## TMEM37, Voltage-dependent calcium channel gamma-like subunit in Homo sapiens [Q8WXS4]

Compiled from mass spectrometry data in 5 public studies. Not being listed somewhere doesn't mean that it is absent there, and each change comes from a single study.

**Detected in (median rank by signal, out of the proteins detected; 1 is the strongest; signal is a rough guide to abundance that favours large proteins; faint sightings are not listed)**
- Ewing sarcoma cells	rank 4900 of 7300 (1 study)
- Huh7 cells	rank 6000 of 9000 (2 studies, 5100 to 6800)

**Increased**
- day 11 of differentiation vs day 0 iPSCs [human Ff-I01 iPSCs differentiated into hepatocyte-like cells in 2D culture]: 3.2-fold (n=3)
- day 13 of differentiation vs day 0 iPSCs [human Ff-I01 iPSCs differentiated into hepatocyte-like cells in 2D culture]: 4.5-fold (n=3)
- day 17 of differentiation vs day 0 iPSCs [human Ff-I01 iPSCs differentiated into hepatocyte-like cells in 2D culture]: 17-fold (n=2)
- day 21 of differentiation vs day 0 iPSCs [human Ff-I01 iPSCs differentiated into hepatocyte-like cells in 2D culture]: 25-fold (n=3)

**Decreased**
- erdafitinib-resistant vs parental [human JMSU1 bladder cancer cells]: quantified only in parental (n=3)